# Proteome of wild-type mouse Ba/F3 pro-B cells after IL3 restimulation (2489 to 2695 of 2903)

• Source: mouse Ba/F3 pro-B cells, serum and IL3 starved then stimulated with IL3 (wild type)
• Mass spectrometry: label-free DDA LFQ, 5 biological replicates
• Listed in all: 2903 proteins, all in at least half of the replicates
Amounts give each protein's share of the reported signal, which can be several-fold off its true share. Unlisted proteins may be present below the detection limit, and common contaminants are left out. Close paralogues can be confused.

Mrpl11 (Large ribosomal subunit protein uL11m): 22 ppm, found in 4 of 5; Cybc1 (Cytochrome b-245 chaperone 1): 22 ppm, found in 4 of 5; Vps35l (VPS35 endosomal protein-sorting factor-like): 22 ppm, found in 4 of 5; Mapk3 (Mitogen-activated protein kinase 3): 22 ppm; Ivns1abp (Influenza virus NS1A-binding protein homolog): 22 ppm, found in 3 of 5; Bckdhb (2-oxoisovalerate dehydrogenase subunit beta, mitochondrial): 22 ppm, found in 4 of 5; Ash2l (Set1/Ash2 histone methyltransferase complex subunit ASH2): 22 ppm, found in 4 of 5; Slc2a1 (Solute carrier family 2, facilitated glucose transporter member 1): 22 ppm; Mrps5 (Small ribosomal subunit protein uS5m): 22 ppm, found in 4 of 5; Ythdf3 (YTH domain-containing family protein 3): 21 ppm; Ascc3 (Activating signal cointegrator 1 complex subunit 3): 21 ppm, found in 4 of 5; Slc25a20 (Mitochondrial carnitine/acylcarnitine carrier protein): 21 ppm, found in 4 of 5; Dohh (Deoxyhypusine hydroxylase): 21 ppm, found in 4 of 5; Tecr (Very-long-chain enoyl-CoA reductase): 21 ppm; Eea1 (Early endosome antigen 1): 21 ppm; Ndufa6 (NADH dehydrogenase [ubiquinone] 1 alpha subcomplex subunit 6): 21 ppm; Tmem43 (Transmembrane protein 43): 21 ppm, found in 3 of 5; Ppp1r12a (Protein phosphatase 1 regulatory subunit 12A): 21 ppm, found in 4 of 5.
Cdk9 (Cyclin-dependent kinase 9): 21 ppm; Cnot11 (CCR4-NOT transcription complex subunit 11): 21 ppm; Mrpl14 (Large ribosomal subunit protein uL14m): 21 ppm; Nxn (Nucleoredoxin): 21 ppm, found in 4 of 5; Skap2 (Src kinase-associated phosphoprotein 2): 21 ppm, found in 3 of 5; Cfap20 (Cilia- and flagella-associated protein 20): 21 ppm; Timeless (Protein timeless homolog): 21 ppm; Xrcc1 (DNA repair protein XRCC1): 21 ppm; Ints2 (Integrator complex subunit 2): 21 ppm, found in 4 of 5; Psme3ip1 (PSME3-interacting protein): 21 ppm, found in 4 of 5; Gtf3c1 (General transcription factor 3C polypeptide 1): 21 ppm; Pten (Phosphatidylinositol 3,4,5-trisphosphate 3-phosphatase and dual-specificity protein phosphatase PTEN): 21 ppm, found in 4 of 5; Rmdn1 (Regulator of microtubule dynamics protein 1): 21 ppm, found in 3 of 5; Kdm2a (Lysine-specific demethylase 2A): 21 ppm; Dnajc10 (DnaJ homolog subfamily C member 10): 21 ppm; Cggbp1 (CGG triplet repeat-binding protein 1): 21 ppm; Lancl2 (LanC-like protein 2): 21 ppm, found in 4 of 5; Gabpa (GA-binding protein alpha chain): 21 ppm, found in 4 of 5.
Parg (Poly(ADP-ribose) glycohydrolase): 21 ppm; Vti1a (Vesicle transport through interaction with t-SNAREs homolog 1A): 21 ppm, found in 4 of 5; Wdr46 (WD repeat-containing protein 46): 21 ppm, found in 3 of 5; Usp16 (Ubiquitin carboxyl-terminal hydrolase 16): 21 ppm, found in 4 of 5; Eci2 (Enoyl-CoA delta isomerase 2): 21 ppm; Gale (UDP-glucose 4-epimerase): 21 ppm, found in 4 of 5; Zc3h4 (Zinc finger CCCH domain-containing protein 4): 21 ppm; Fli1 (Friend leukemia integration 1 transcription factor): 21 ppm, found in 4 of 5; Tbc1d5 (TBC1 domain family member 5): 21 ppm, found in 4 of 5; Rbm7 (RNA-binding protein 7): 21 ppm, found in 4 of 5; Ddx52 (Probable ATP-dependent RNA helicase DDX52): 20 ppm; Ccnb1 (G2/mitotic-specific cyclin-B1): 20 ppm, found in 4 of 5; Ethe1 (Persulfide dioxygenase ETHE1, mitochondrial): 20 ppm, found in 3 of 5; Mrpl41 (Large ribosomal subunit protein mL41): 20 ppm; Tfam (Transcription factor A, mitochondrial): 20 ppm, found in 3 of 5; Srsf4 (Serine/arginine-rich splicing factor 4): 20 ppm; Chaf1b (Chromatin assembly factor 1 subunit B): 20 ppm, found in 4 of 5; Plscr1 (Phospholipid scramblase 1): 20 ppm, found in 4 of 5.
Nisch (Nischarin): 20 ppm; Dnaaf10 (Dynein axonemal assembly factor 10): 20 ppm; Hook3 (Protein Hook homolog 3): 20 ppm, found in 4 of 5; Smpd4 (Sphingomyelin phosphodiesterase 4): 20 ppm; Polr2l (DNA-directed RNA polymerases I, II, and III subunit RPABC5): 20 ppm, found in 4 of 5; Gmppa (Mannose-1-phosphate guanylyltransferase regulatory subunit alpha): 20 ppm; Slu7 (Pre-mRNA-splicing factor SLU7): 20 ppm; Rars2 (Probable arginine--tRNA ligase, mitochondrial): 20 ppm; Mrpl43 (Large ribosomal subunit protein mL43): 20 ppm, found in 4 of 5; Hsd17b11 (Estradiol 17-beta-dehydrogenase 11): 20 ppm, found in 4 of 5; Ergic3 (Endoplasmic reticulum-Golgi intermediate compartment protein 3): 20 ppm, found in 4 of 5; Praf2 (PRA1 family protein 2): 20 ppm, found in 4 of 5; Eef1akmt1 (EEF1A lysine methyltransferase 1): 20 ppm, found in 4 of 5; Mepce (7SK snRNA methylphosphate capping enzyme): 20 ppm; Smc5 (Structural maintenance of chromosomes protein 5): 20 ppm, found in 4 of 5; Nol10 (Nucleolar protein 10): 20 ppm, found in 3 of 5; Trappc3 (Trafficking protein particle complex subunit 3): 20 ppm, found in 4 of 5; Sptlc2 (Serine palmitoyltransferase 2): 20 ppm.
Zc3h14 (Zinc finger CCCH domain-containing protein 14): 20 ppm; Def6 (Differentially expressed in FDCP 6): 20 ppm, found in 4 of 5; Kif22 (Kinesin-like protein KIF22): 20 ppm, found in 4 of 5; Klc1 (Kinesin light chain 1): 20 ppm; Spats2 (Spermatogenesis-associated serine-rich protein 2): 20 ppm; Degs1 (Sphingolipid delta(4)-desaturase DES1): 19 ppm, found in 3 of 5; Pdcd2 (Programmed cell death protein 2): 19 ppm, found in 3 of 5; Tfdp1 (Transcription factor Dp-1): 19 ppm, found in 4 of 5; Epdr1 (Mammalian ependymin-related protein 1): 19 ppm, found in 4 of 5; Ube3c (Ubiquitin-protein ligase E3C): 19 ppm, found in 4 of 5; Adss1 (Adenylosuccinate synthetase isozyme 1): 19 ppm, found in 3 of 5; Mrps28 (Small ribosomal subunit protein bS1m): 19 ppm, found in 4 of 5; Adgrg1 (Adhesion G-protein coupled receptor G1): 19 ppm, found in 4 of 5; Klc2 (Kinesin light chain 2): 19 ppm; Ube2q1 (Ubiquitin-conjugating enzyme E2 Q1): 19 ppm, found in 4 of 5; Commd4 (COMM domain-containing protein 4): 19 ppm; Tia1 (Cytotoxic granule associated RNA binding protein TIA1): 19 ppm; Pclaf (PCNA-associated factor): 19 ppm.
Armc1 (Armadillo repeat-containing protein 1): 19 ppm, found in 4 of 5; Polr1g (DNA-directed RNA polymerase I subunit RPA34): 19 ppm; Ppm1a (Protein phosphatase 1A): 19 ppm, found in 4 of 5; Runx3 (Runt-related transcription factor 3): 19 ppm, found in 4 of 5; Riox2 (Ribosomal oxygenase 2): 19 ppm, found in 4 of 5; Rnf113a2 (Ring finger protein 113A2): 19 ppm, found in 4 of 5; Rtf1 (RNA polymerase-associated protein RTF1 homolog): 19 ppm, found in 4 of 5; Ubl7 (Ubiquitin-like protein 7): 19 ppm; Gosr2 (Golgi SNAP receptor complex member 2): 19 ppm, found in 3 of 5; Nmt2 (Glycylpeptide N-tetradecanoyltransferase 2): 19 ppm, found in 4 of 5; Smyd2 (N-lysine methyltransferase SMYD2): 19 ppm, found in 4 of 5; Mrps10 (Small ribosomal subunit protein uS10m): 19 ppm, found in 4 of 5; Commd5 (COMM domain-containing protein 5): 19 ppm, found in 4 of 5; Ppp1r10 (Serine/threonine-protein phosphatase 1 regulatory subunit 10): 19 ppm; Lcp2 (Lymphocyte cytosolic protein 2): 19 ppm, found in 4 of 5; Leo1 (RNA polymerase-associated protein LEO1): 19 ppm, found in 3 of 5; Rbpms (RNA-binding protein with multiple splicing): 19 ppm; Tut1 (Speckle targeted PIP5K1A-regulated poly(A) polymerase): 19 ppm, found in 4 of 5.
Zranb2 (Zinc finger Ran-binding domain-containing protein 2): 19 ppm; Zcchc8 (Zinc finger CCHC domain-containing protein 8): 19 ppm, found in 4 of 5; Cdkn2aip (CDKN2A-interacting protein): 19 ppm; Etnk1 (Ethanolamine kinase 1): 19 ppm; Adnp (Activity-dependent neuroprotector homeobox protein): 19 ppm; Cdc123 (Translation initiation factor eIF2 assembly protein): 19 ppm; Rer1 (Protein RER1): 19 ppm, found in 3 of 5; Rras2 (Ras-related protein R-Ras2): 18 ppm, found in 4 of 5; Gtf3c3 (General transcription factor IIIC, polypeptide 3): 18 ppm; Kdm3b (Lysine-specific demethylase 3B): 18 ppm; Cux1 (Homeobox protein cut-like 1): 18 ppm; Nub1 (NEDD8 ultimate buster 1): 18 ppm, found in 4 of 5; Eya3 (Protein phosphatase EYA3): 18 ppm; Nacc1 (Nucleus accumbens-associated protein 1): 18 ppm, found in 4 of 5; Pcyt2 (Ethanolamine-phosphate cytidylyltransferase): 18 ppm; Htatsf1 (17S U2 SnRNP complex component HTATSF1): 18 ppm; Vamp5 (Vesicle-associated membrane protein 5): 18 ppm, found in 3 of 5; Dcun1d5 (DCN1-like protein 5): 18 ppm, found in 4 of 5.
Armt1 (Damage-control phosphatase ARMT1): 18 ppm, found in 3 of 5; Mettl16 (RNA N(6)-adenosine-methyltransferase METTL16): 18 ppm, found in 3 of 5; Pkn1 (Serine/threonine-protein kinase N1): 18 ppm, found in 4 of 5; Dnajc13 (DnaJ heat shock protein family (Hsp40) member C13): 18 ppm, found in 3 of 5; Esyt2 (Extended synaptotagmin-2): 18 ppm, found in 4 of 5; Elf1 (ETS-related transcription factor Elf-1): 18 ppm, found in 3 of 5; Lxn (Latexin): 18 ppm, found in 3 of 5; Pgam5 (Serine/threonine-protein phosphatase PGAM5, mitochondrial): 18 ppm; Mindy3 (Ubiquitin carboxyl-terminal hydrolase MINDY-3): 18 ppm, found in 3 of 5; Ptk2b (Protein-tyrosine kinase 2-beta): 18 ppm, found in 4 of 5; Bub1b (Mitotic checkpoint serine/threonine-protein kinase BUB1 beta): 18 ppm, found in 4 of 5; Pts (6-pyruvoyl tetrahydrobiopterin synthase): 18 ppm, found in 4 of 5; Slc7a5 (Large neutral amino acids transporter small subunit 1): 18 ppm; Mrps15 (Small ribosomal subunit protein uS15m): 18 ppm; Clptm1 (Putative lipid scramblase CLPTM1): 18 ppm, found in 4 of 5; Ldlr (Low-density lipoprotein receptor): 18 ppm, found in 4 of 5; Tgs1 (Trimethylguanosine synthase): 18 ppm, found in 4 of 5; Mkln1 (Muskelin): 18 ppm, found in 4 of 5.
Arfgef1 (Brefeldin A-inhibited guanine nucleotide-exchange protein 1): 18 ppm, found in 4 of 5; Ddx49 (Probable ATP-dependent RNA helicase DDX49): 18 ppm, found in 4 of 5; Cdk5rap3 (CDK5 regulatory subunit-associated protein 3): 17 ppm; Grcc10 (Protein C10): 17 ppm; Abhd14b (Putative protein-lysine deacylase ABHD14B): 17 ppm, found in 3 of 5; Pip4k2a (Phosphatidylinositol 5-phosphate 4-kinase type-2 alpha): 17 ppm, found in 4 of 5; Gmpr2 (GMP reductase 2): 17 ppm, found in 4 of 5; Znf593 (Zinc finger protein 593): 17 ppm, found in 3 of 5; Sec61g (Protein transport protein Sec61 subunit gamma): 17 ppm, found in 3 of 5; Mrpl45 (Large ribosomal subunit protein mL45): 17 ppm, found in 3 of 5; Dnajc6 (Auxilin): 17 ppm, found in 4 of 5; Niban2 (Protein Niban 2): 17 ppm; Ddx50 (ATP-dependent RNA helicase DDX50): 17 ppm; Rrp15 (RRP15-like protein): 17 ppm, found in 3 of 5; Ubr7 (Putative E3 ubiquitin-protein ligase UBR7): 17 ppm, found in 4 of 5; Anapc7 (Anaphase-promoting complex subunit 7): 17 ppm, found in 4 of 5; S100a9 (Protein S100-A9): 17 ppm, found in 3 of 5; Ovca2 (Esterase OVCA2): 17 ppm, found in 4 of 5.
Wdr37 (WD repeat-containing protein 37): 17 ppm; Nxt1 (NTF2-related export protein 1): 17 ppm, found in 3 of 5; Ptpn18 (Tyrosine-protein phosphatase non-receptor type 18): 17 ppm, found in 3 of 5; Lage3 (EKC/KEOPS complex subunit Lage3): 17 ppm; Pgrmc2 (Membrane-associated progesterone receptor component 2): 17 ppm, found in 3 of 5; Mrpl47 (Large ribosomal subunit protein uL29m): 17 ppm; Eed (Polycomb protein EED): 17 ppm, found in 3 of 5; Shq1 (Protein SHQ1 homolog): 17 ppm; Recql (ATP-dependent DNA helicase Q1): 17 ppm, found in 4 of 5; Pcyox1 (Prenylcysteine oxidase 1): 16 ppm, found in 4 of 5; Rasal3 (RAS protein activator like-3): 16 ppm, found in 3 of 5; Itsn2 (Intersectin-2): 16 ppm, found in 4 of 5; Ankhd1 (Ankyrin repeat and KH domain containing 1): 16 ppm, found in 3 of 5; Snap29 (Synaptosomal-associated protein 29): 16 ppm, found in 3 of 5; Rps19bp1 (Active regulator of SIRT1): 16 ppm; Vamp4 (Vesicle-associated membrane protein 4): 16 ppm, found in 3 of 5; Ddx41 (Probable ATP-dependent RNA helicase DDX41): 16 ppm, found in 4 of 5; E2f4 (Transcription factor E2F4): 16 ppm.
Brox (BRO1 domain-containing protein BROX): 16 ppm, found in 3 of 5; Txnip (Thioredoxin-interacting protein): 16 ppm; Ptpn1 (Tyrosine-protein phosphatase non-receptor type 1): 16 ppm, found in 3 of 5; Atxn7l3b (Ataxin-7-like protein 3B): 16 ppm, found in 3 of 5; Cox7a2l (Cytochrome c oxidase subunit 7A2-like, mitochondrial): 16 ppm, found in 3 of 5; Ptcd3 (Small ribosomal subunit protein mS39): 16 ppm, found in 4 of 5; Parl (Presenilin-associated rhomboid-like protein, mitochondrial): 16 ppm, found in 3 of 5; Stxbp5 (Syntaxin-binding protein 5): 16 ppm, found in 3 of 5; Ndufc2 (NADH dehydrogenase [ubiquinone] 1 subunit C2): 16 ppm, found in 3 of 5; Cox15 (Heme A synthase COX15): 16 ppm, found in 4 of 5; Aup1 (Lipid droplet-regulating VLDL assembly factor AUP1): 16 ppm, found in 3 of 5; Stxbp1 (Syntaxin-binding protein 1): 16 ppm; Mrpl4 (Large ribosomal subunit protein uL4m): 16 ppm, found in 3 of 5; Smarcad1 (SWI/SNF-related matrix-associated actin-dependent regulator of chromatin subfamily A containing DEAD/H box 1): 16 ppm; Msmo1 (Methylsterol monooxygenase 1): 16 ppm, found in 3 of 5; Mrpl40 (Large ribosomal subunit protein mL40): 16 ppm, found in 3 of 5; Ripor1 (Rho family-interacting cell polarization regulator 1): 15 ppm, found in 4 of 5; Hmmr (Hyaluronan mediated motility receptor): 15 ppm.
Nipbl (Nipped-B-like protein): 15 ppm; Fhl3 (Four and a half LIM domains protein 3): 15 ppm, found in 3 of 5; Cyfip2 (Cytoplasmic FMR1-interacting protein 2): 15 ppm, found in 4 of 5; Shc1 (SHC-transforming protein 1): 15 ppm, found in 3 of 5; Endod1 (Endonuclease domain-containing 1 protein): 15 ppm, found in 3 of 5; Dus3l (tRNA-dihydrouridine(47) synthase [NAD(P)(+)]-like): 15 ppm, found in 4 of 5; Ranbp9 (Ran-binding protein 9): 15 ppm, found in 4 of 5; Ntmt1 (N-terminal Xaa-Pro-Lys N-methyltransferase 1): 15 ppm, found in 3 of 5; Aen (Apoptosis-enhancing nuclease): 15 ppm, found in 3 of 5.